Danio rerio lgals2b (Galectin)

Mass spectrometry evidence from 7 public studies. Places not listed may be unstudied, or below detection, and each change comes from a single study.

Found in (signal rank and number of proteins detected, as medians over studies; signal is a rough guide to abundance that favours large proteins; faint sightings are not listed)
gastrointestinal tract; no. 280 of 1700 (1 study)
gut; no. 190 of 480 (1 study)
testis; no. 350 of 1100 (1 study)
larva; no. 950 of 6000 (1 study)
larval trunk; no. 1600 of 5700 (1 study)
liver; no. 1500 of 3000 (2 studies, 180 to 2800)
sperm; no. 2900 of 4700 (1 study)